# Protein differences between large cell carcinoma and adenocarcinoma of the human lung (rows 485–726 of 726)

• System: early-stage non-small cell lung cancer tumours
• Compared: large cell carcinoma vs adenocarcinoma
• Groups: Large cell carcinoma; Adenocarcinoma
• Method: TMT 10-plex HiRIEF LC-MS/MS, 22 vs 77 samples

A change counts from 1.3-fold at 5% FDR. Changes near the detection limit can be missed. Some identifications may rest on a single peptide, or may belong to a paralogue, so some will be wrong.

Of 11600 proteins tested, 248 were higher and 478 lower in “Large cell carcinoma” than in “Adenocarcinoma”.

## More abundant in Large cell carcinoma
symbol,accession,protein,fold,same_direction_in
TFRC,P02786,Transferrin receptor protein 1,1.3×,17/22
SLBP,Q14493,Histone RNA hairpin-binding protein,1.3×,16/22
EHMT1,Q9H9B1,Histone-lysine N-methyltransferase EHMT1,1.3×,18/22
FIGNL1,Q6PIW4,Fidgetin-like protein 1,1.3×,19/22
CEBPZ,Q03701,CCAAT/enhancer-binding protein zeta,1.3×,16/22
DHFR,P00374,Dihydrofolate reductase,1.3×,18/22

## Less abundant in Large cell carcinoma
gene_name,protein_id,name,fold,same_direction_in
CAVIN2,O95810,Caveolae-associated protein 2,1.5×,18/22
PPP1R14C,Q8TAE6,Protein phosphatase 1 regulatory subunit 14C,1.5×,18/22
RPH3AL,ENSP00000459795.1,rabphilin 3A like (without C2 domains),1.5×,16/20
SHE,Q5VZ18,SH2 domain-containing adapter protein E,1.5×,19/22
GSTM5,P46439,Glutathione S-transferase Mu 5,1.5×,17/22
DPP4,P27487,Dipeptidyl peptidase 4,1.5×,16/22
GALNT5,Q7Z7M9,Polypeptide N-acetylgalactosaminyltransferase 5,1.5×,19/22
RSPH1,Q8WYR4,Radial spoke head 1 homolog,1.5×,18/20
PYGB,P11216,"Glycogen phosphorylase, brain form",1.5×,20/22
RRAD,P55042,GTP-binding protein RAD,1.5×,17/22
CAPN5,ENSP00000278559.3,calpain 5,1.5×,22/22
SNTB1,Q13884,Beta-1-syntrophin,1.5×,19/22
GPD1L,Q8N335,Glycerol-3-phosphate dehydrogenase 1-like protein,1.5×,18/22
ALDH1L1,O75891,Cytosolic 10-formyltetrahydrofolate dehydrogenase,1.5×,18/22
NAALAD2,ENSP00000320083.4,N-acetylated alpha-linked acidic dipeptidase 2,1.5×,12/16
TPM4,ENSP00000345230.5,tropomyosin 4,1.5×,19/22
SESN3,P58005,Sestrin-3,1.5×,20/22
ADHFE1,Q8IWW8,"Hydroxyacid-oxoacid transhydrogenase, mitochondrial",1.5×,17/22
RERG,Q96A58,Ras-related and estrogen-regulated growth inhibitor,1.5×,17/22
ITGA9,Q13797,Integrin alpha-9,1.5×,19/22
CYP2B6,P20813,Cytochrome P450 2B6,1.5×,9/11
ATP11A,P98196,Phospholipid-transporting ATPase IH,1.5×,16/22
NRIP2,Q9BQI9,Nuclear receptor-interacting protein 2,1.5×,19/22
AK1,P00568,Adenylate kinase isoenzyme 1,1.4×,19/22
EPDR1,Q9UM22,Mammalian ependymin-related protein 1,1.4×,16/22
ODAD4,Q96NG3,Outer dynein arm-docking complex subunit 4,1.4×,20/22
TNXB,ENSP00000480067.1,tenascin XB,1.4×,17/22
LTBP2,ENSP00000451477.1,latent transforming growth factor beta binding protein 2,1.4×,19/22
CADM1,ENSP00000484516.1,cell adhesion molecule 1,1.4×,18/22
MATN2,O00339,Matrilin-2,1.4×,19/22
IL6ST,ENSP00000338799.5,interleukin 6 signal transducer,1.4×,19/22
C11orf96,Q7Z7L8,Uncharacterized protein C11orf96,1.4×,17/19
VWA5A,O00534,von Willebrand factor A domain-containing protein 5A,1.4×,18/22
PYROXD2,Q8N2H3,Pyridine nucleotide-disulfide oxidoreductase domain-containing protein 2,1.4×,20/22
EHD2,Q9NZN4,EH domain-containing protein 2,1.4×,18/22
CXCL14,ENSP00000423783.1,C-X-C motif chemokine ligand 14,1.4×,19/22
SPON1,Q9HCB6,Spondin-1,1.4×,17/22
LTBP4,Q8N2S1,Latent-transforming growth factor beta-binding protein 4,1.4×,19/22
NTRK2,Q16620,BDNF/NT-3 growth factors receptor,1.4×,14/16
MX2,P20592,Interferon-induced GTP-binding protein Mx2,1.4×,19/22
ARSL,P51690,Arylsulfatase L,1.4×,19/22
ABCC6,O95255,ATP-binding cassette sub-family C member 6,1.4×,17/22
SRPX,P78539,Sushi repeat-containing protein SRPX,1.4×,17/22
ACY3,Q96HD9,N-acyl-aromatic-L-amino acid amidohydrolase (carboxylate-forming),1.4×,17/21
ABCA3,Q99758,Phospholipid-transporting ATPase ABCA3,1.4×,16/22
OPHN1,O60890,Oligophrenin-1,1.4×,21/22
TLR3,O15455,Toll-like receptor 3,1.4×,19/22
CAPN8,A6NHC0,Calpain-8,1.4×,17/21
F8,P00451,Coagulation factor VIII,1.4×,18/20
FABP4,P15090,"Fatty acid-binding protein, adipocyte",1.4×,18/22
SUSD5,O60279,Sushi domain-containing protein 5,1.4×,19/22
AOX1,Q06278,Aldehyde oxidase,1.4×,18/22
AK7,Q96M32,Adenylate kinase 7,1.4×,13/15
MGLL,Q99685,Monoglyceride lipase,1.4×,17/22
VWA2,Q5GFL6,von Willebrand factor A domain-containing protein 2,1.4×,20/22
CMTM5,Q96DZ9,CKLF-like MARVEL transmembrane domain-containing protein 5,1.4×,9/10
TINAGL1,Q9GZM7,Tubulointerstitial nephritis antigen-like,1.4×,20/22
VWF,P04275,von Willebrand factor,1.4×,20/22
TMEM243,Q9BU79,Transmembrane protein 243,1.4×,18/22
LAMA3,Q16787,Laminin subunit alpha-3,1.4×,16/22
IL33,O95760,Interleukin-33,1.4×,17/22
ATP8A1,Q9Y2Q0,Phospholipid-transporting ATPase IA,1.4×,18/22
ABAT,P80404,"4-aminobutyrate aminotransferase, mitochondrial",1.4×,21/22
STARD10,Q9Y365,START domain-containing protein 10,1.4×,18/22
TMPRSS2,O15393,Transmembrane protease serine 2,1.4×,17/22
NTN4,Q9HB63,Netrin-4,1.4×,16/22
TMPRSS4,Q9NRS4,Transmembrane protease serine 4,1.4×,17/22
B4GALNT3,Q6L9W6,"Beta-1,4-N-acetylgalactosaminyltransferase 3",1.4×,19/22
TSPAN18,ENSP00000433362.1,tetraspanin 18,1.4×,10/11
CTTNBP2,Q8WZ74,Cortactin-binding protein 2,1.4×,13/18
PPP1R14A,Q96A00,Protein phosphatase 1 regulatory subunit 14A,1.4×,18/22
EFHC1,Q5JVL4,EF-hand domain-containing protein 1,1.4×,16/21
FUT3,P21217,3-galactosyl-N-acetylglucosaminide 4-alpha-L-fucosyltransferase FUT3,1.4×,12/13
HSPA12A,O43301,Heat shock 70 kDa protein 12A,1.4×,18/22
CAVIN1,Q6NZI2,Caveolae-associated protein 1,1.4×,18/22
KANK3,Q6NY19,KN motif and ankyrin repeat domain-containing protein 3,1.4×,19/22
ACCS,Q96QU6,1-aminocyclopropane-1-carboxylate synthase-like protein 1,1.4×,14/18
MAP1B,P46821,Microtubule-associated protein 1B,1.4×,17/22
TMEM63A,O94886,Mechanosensitive cation channel TMEM63A,1.4×,21/22
SOX6,P35712,Transcription factor SOX-6,1.4×,15/19
EPS8,Q12929,Epidermal growth factor receptor kinase substrate 8,1.4×,21/22
CRYZ,Q08257,Quinone oxidoreductase,1.4×,19/22
PTPRU,Q92729,Receptor-type tyrosine-protein phosphatase U,1.4×,19/22
AHCYL2,Q96HN2,Adenosylhomocysteinase 3,1.4×,20/22
ASAH1,ENSP00000427751.1,N-acylsphingosine amidohydrolase 1,1.4×,18/22
SLC12A2,P55011,Solute carrier family 12 member 2,1.4×,18/22
COLEC12,Q5KU26,Collectin-12,1.4×,16/22
RHD,Q02161,Blood group Rh(D) polypeptide,1.4×,16/22
CXCL12,P48061,Stromal cell-derived factor 1,1.4×,17/22
STS,ENSP00000217961.4,steroid sulfatase,1.4×,17/22
ALDH2,P05091,"Aldehyde dehydrogenase, mitochondrial",1.4×,19/22
XPR1,Q9UBH6,Solute carrier family 53 member 1,1.4×,17/22
TSPAN6,O43657,Tetraspanin-6,1.4×,19/22
FILIP1,Q7Z7B0,Filamin-A-interacting protein 1,1.4×,18/22
TBX2,Q13207,T-box transcription factor TBX2,1.4×,19/22
ANO9,A1A5B4,Anoctamin-9,1.4×,21/22
SNX25,Q9H3E2,Sorting nexin-25,1.4×,18/22
FNIP2,Q9P278,Folliculin-interacting protein 2,1.4×,18/21
FAM219B,ENSP00000456404.1,family with sequence similarity 219 member B,1.4×,10/11
TNS2,Q63HR2,Tensin-2,1.4×,19/22
COL21A1,Q96P44,Collagen alpha-1(XXI) chain,1.4×,18/22
GUCY1A2,P33402,Guanylate cyclase soluble subunit alpha-2,1.4×,17/22
CAB39L,Q9H9S4,Calcium-binding protein 39-like,1.4×,19/22
ADIPOQ,Q15848,Adiponectin,1.4×,17/22
ATP2C2,O75185,Calcium-transporting ATPase type 2C member 2,1.4×,19/22
BMP5,P22003,Bone morphogenetic protein 5,1.4×,18/22
PCCA,P05165,"Propionyl-CoA carboxylase alpha chain, mitochondrial",1.4×,21/22
ABHD17C,Q6PCB6,Alpha/beta hydrolase domain-containing protein 17C,1.4×,18/22
SGCD,Q92629,Delta-sarcoglycan,1.4×,16/22
AFDN,ENSP00000423035.1,"afadin, adherens junction formation factor",1.4×,17/22
ANK2,ENSP00000422853.1,ankyrin 2,1.4×,11/15
JPH2,Q9BR39,Junctophilin-2,1.4×,16/22
CD1C,ENSP00000408755.1,CD1c molecule,1.4×,18/22
THEM4,Q5T1C6,Acyl-coenzyme A thioesterase THEM4,1.4×,19/22
WLS,Q5T9L3,Protein wntless homolog,1.4×,10/13
EVA1C,P58658,Protein eva-1 homolog C,1.4×,12/16
BTC,P35070,Probetacellulin,1.4×,16/19
SIRT3,Q9NTG7,"NAD-dependent protein deacetylase sirtuin-3, mitochondrial",1.4×,21/22
NHERF2,Q15599,Na(+)/H(+) exchange regulatory cofactor NHE-RF2,1.4×,18/22
BICDL2,A1A5D9,BICD family-like cargo adapter 2,1.4×,20/22
RFTN1,Q14699,Raftlin,1.4×,18/22
EXOC3L4,Q17RC7,Exocyst complex component 3-like protein 4,1.4×,15/20
GPRC5A,Q8NFJ5,Retinoic acid-induced protein 3,1.4×,16/22
TMEM231,Q9H6L2,Transmembrane protein 231,1.4×,19/22
HPGDS,O60760,Hematopoietic prostaglandin D synthase,1.4×,19/22
GDF10,P55107,Growth/differentiation factor 10,1.4×,16/22
PCCB,P05166,"Propionyl-CoA carboxylase beta chain, mitochondrial",1.4×,21/22
SGCE,ENSP00000494615.1,sarcoglycan epsilon,1.4×,17/22
TSPAN11,ENSP00000445503.1,tetraspanin 11,1.4×,12/16
CTSO,P43234,Cathepsin O,1.4×,16/22
TTC39A,ENSP00000262675.7,tetratricopeptide repeat domain 39A,1.4×,17/22
CRACR2B,Q8N4Y2,EF-hand calcium-binding domain-containing protein 4A,1.4×,17/22
SSC5D,A1L4H1,Soluble scavenger receptor cysteine-rich domain-containing protein SSC5D,1.4×,17/22
PPP1R1B,Q9UD71,Protein phosphatase 1 regulatory subunit 1B,1.4×,18/22
SH3RF3,Q8TEJ3,E3 ubiquitin-protein ligase SH3RF3,1.4×,18/22
ARHGEF28,Q8N1W1,Rho guanine nucleotide exchange factor 28,1.4×,19/22
ADCY9,O60503,Adenylate cyclase type 9,1.4×,20/22
SLC14A1,Q13336,Urea transporter 1,1.4×,18/22
SH3BGRL2,Q9UJC5,SH3 domain-binding glutamic acid-rich-like protein 2,1.4×,17/22
NCAM2,ENSP00000284894.8,neural cell adhesion molecule 2,1.4×,16/22
MOXD1,Q6UVY6,DBH-like monooxygenase protein 1,1.4×,18/22
ARHGEF37,A1IGU5,Rho guanine nucleotide exchange factor 37,1.4×,18/22
PLPP3,O14495,Phospholipid phosphatase 3,1.4×,19/22
CGNL1,Q0VF96,Cingulin-like protein 1,1.4×,17/22
ITPR3,Q14573,"Inositol 1,4,5-trisphosphate-gated calcium channel ITPR3",1.4×,21/22
RHPN1,Q8TCX5,Rhophilin-1,1.4×,12/16
KANK2,Q63ZY3,KN motif and ankyrin repeat domain-containing protein 2,1.4×,20/22
MCEE,Q96PE7,"Methylmalonyl-CoA epimerase, mitochondrial",1.4×,16/22
HRC,ENSP00000470288.1,histidine rich calcium binding protein,1.4×,15/18
ITIH5,ENSP00000380333.3,inter-alpha-trypsin inhibitor heavy chain family member 5,1.4×,20/22
TAT,P17735,Tyrosine aminotransferase,1.4×,12/14
SDC1,P18827,Syndecan-1,1.4×,19/22
STK33,Q9BYT3,Serine/threonine-protein kinase 33,1.4×,17/22
CES3,Q6UWW8,Carboxylesterase 3,1.4×,18/19
PTPRM,ENSP00000382927.4,"protein tyrosine phosphatase, receptor type M",1.4×,19/22
LIMS2,Q7Z4I7,LIM and senescent cell antigen-like-containing domain protein 2,1.3×,17/22
CDH13,P55290,Cadherin-13,1.3×,17/22
PARVA,Q9NVD7,Alpha-parvin,1.3×,19/22
CCDC170,Q8IYT3,Coiled-coil domain-containing protein 170,1.3×,19/22
MRVI1,ENSP00000432067.2,murine retrovirus integration site 1 homolog,1.3×,18/22
AGA,P20933,N(4)-(beta-N-acetylglucosaminyl)-L-asparaginase,1.3×,19/22
HMGN4,O00479,High mobility group nucleosome-binding domain-containing protein 4,1.3×,17/22
NR3C2,P08235,Mineralocorticoid receptor,1.3×,18/20
KIAA0040,Q15053,Uncharacterized protein KIAA0040,1.3×,19/22
CYB5R1,Q9UHQ9,NADH-cytochrome b5 reductase 1,1.3×,19/22
SGSM3,Q96HU1,Small G protein signaling modulator 3,1.3×,18/22
SIGIRR,Q6IA17,Single Ig IL-1-related receptor,1.3×,20/22
PPM1K,ENSP00000295908.7,"protein phosphatase, Mg2+/Mn2+ dependent 1K",1.3×,17/22
RGCC,Q9H4X1,Regulator of cell cycle RGCC,1.3×,18/22
LZTS3,O60299,Leucine zipper putative tumor suppressor 3,1.3×,18/22
C1orf210,Q8IVY1,Type III endosome membrane protein TEMP,1.3×,17/22
MTUS1,Q9ULD2,Microtubule-associated tumor suppressor 1,1.3×,19/22
CD34,P28906,Hematopoietic progenitor cell antigen CD34,1.3×,17/22
COL6A2,P12110,Collagen alpha-2(VI) chain,1.3×,19/22
KRT19,P08727,"Keratin, type I cytoskeletal 19",1.3×,19/22
TMEM154,ENSP00000482376.1,transmembrane protein 154,1.3×,19/22
PITPNM3,Q9BZ71,Membrane-associated phosphatidylinositol transfer protein 3,1.3×,19/22
CNRIP1,Q96F85,CB1 cannabinoid receptor-interacting protein 1,1.3×,16/22
ST6GALNAC4,ENSP00000355130.3,"ST6 N-acetylgalactosaminide alpha-2,6-sialyltransferase 4",1.3×,17/20
EPHX2,P34913,Bifunctional epoxide hydrolase 2,1.3×,17/22
GAREM1,Q9H706,GRB2-associated and regulator of MAPK protein 1,1.3×,17/22
TNFAIP8L3,ENSP00000489743.1,TNF alpha induced protein 8 like 3,1.3×,17/22
TGFB1I1,O43294,Transforming growth factor beta-1-induced transcript 1 protein,1.3×,18/22
MTARC2,Q969Z3,Mitochondrial amidoxime reducing component 2,1.3×,19/22
KCTD7,Q96MP8,BTB/POZ domain-containing protein KCTD7,1.3×,13/15
SLC22A23,A1A5C7,Solute carrier family 22 member 23,1.3×,17/22
PREX2,Q70Z35,"Phosphatidylinositol 3,4,5-trisphosphate-dependent Rac exchanger 2 protein",1.3×,17/22
DEPTOR,Q8TB45,DEP domain-containing mTOR-interacting protein,1.3×,18/22
C11orf54,Q9H0W9,Ester hydrolase C11orf54,1.3×,16/22
HYAL1,Q12794,Hyaluronidase-1,1.3×,12/16
ENTPD3,O75355,Ectonucleoside triphosphate diphosphohydrolase 3,1.3×,18/22
GGT5,P36269,Glutathione hydrolase 5 proenzyme,1.3×,17/22
RAPGEF5,ENSP00000343656.6,Rap guanine nucleotide exchange factor 5,1.3×,19/22
ENSP00000437122.1,ENSP00000437122.1,CD59 glycoprotein,1.3×,18/22
THSD7A,Q9UPZ6,Thrombospondin type-1 domain-containing protein 7A,1.3×,16/22
PTPRK,Q15262,Receptor-type tyrosine-protein phosphatase kappa,1.3×,18/22
SERINC2,Q96SA4,Serine incorporator 2,1.3×,10/11
PI16,Q6UXB8,Peptidase inhibitor 16,1.3×,16/20
TBX4,P57082,T-box transcription factor TBX4,1.3×,16/19
LAMB2,P55268,Laminin subunit beta-2,1.3×,18/22
PTPRG,P23470,Receptor-type tyrosine-protein phosphatase gamma,1.3×,16/22
COX7A1,P24310,"Cytochrome c oxidase subunit 7A1, mitochondrial",1.3×,15/21
CIB1,Q99828,Calcium and integrin-binding protein 1,1.3×,17/22
TLE4,Q04727,Transducin-like enhancer protein 4,1.3×,13/17
PHYHD1,Q5SRE7,Phytanoyl-CoA dioxygenase domain-containing protein 1,1.3×,16/22
SNX30,Q5VWJ9,Sorting nexin-30,1.3×,18/22
MPRIP,ENSP00000491358.1,myosin phosphatase Rho interacting protein,1.3×,18/22
GAS8,O95995,Dynein regulatory complex subunit 4,1.3×,17/19
PRSS8,Q16651,Prostasin,1.3×,16/22
MPC2,ENSP00000392874.1,mitochondrial pyruvate carrier 2,1.3×,18/22
CST3,P01034,Cystatin-C,1.3×,17/22
CYTH3,O43739,Cytohesin-3,1.3×,20/22
CRYAB,P02511,Alpha-crystallin B chain,1.3×,18/22
GRAMD2A,Q8IUY3,GRAM domain-containing protein 2A,1.3×,13/16
TAPT1,Q6NXT6,Transmembrane anterior posterior transformation protein 1 homolog,1.3×,18/22
SMPD3,Q9NY59,Sphingomyelin phosphodiesterase 3,1.3×,17/22
SGSH,P51688,N-sulphoglucosamine sulphohydrolase,1.3×,18/22
CADPS2,Q86UW7,Calcium-dependent secretion activator 2,1.3×,7/9
NAALADL2,Q58DX5,Inactive N-acetylated-alpha-linked acidic dipeptidase-like protein 2,1.3×,16/22
HAGH,Q16775,"Hydroxyacylglutathione hydrolase, mitochondrial",1.3×,20/22
PTGDS,P41222,Prostaglandin-H2 D-isomerase,1.3×,19/22
HYI,ENSP00000361502.4,hydroxypyruvate isomerase (putative),1.3×,17/22
CD63,ENSP00000446752.1,CD63 molecule,1.3×,16/22
CSRP1,P21291,Cysteine and glycine-rich protein 1,1.3×,18/22
LMBRD1,Q9NUN5,Lysosomal cobalamin transport escort protein LMBD1,1.3×,19/22
ADAMTSL2,Q86TH1,ADAMTS-like protein 2,1.3×,20/22
DKK3,Q9UBP4,Dickkopf-related protein 3,1.3×,18/22
ABCB1,P08183,ATP-dependent translocase ABCB1,1.3×,17/22
ANGPT1,Q15389,Angiopoietin-1,1.3×,16/22
SLC43A1,O75387,Large neutral amino acids transporter small subunit 3,1.3×,19/22
B3GNT8,Q7Z7M8,"UDP-GlcNAc:betaGal beta-1,3-N-acetylglucosaminyltransferase 8",1.3×,16/19
CORO2A,Q92828,Coronin-2A,1.3×,20/22
CSRP3,P50461,Cysteine and glycine-rich protein 3,1.3×,16/22
REPS2,Q8NFH8,RalBP1-associated Eps domain-containing protein 2,1.3×,19/22
PCDH1,Q08174,Protocadherin-1,1.3×,20/22
HNMT,P50135,Histamine N-methyltransferase,1.3×,17/22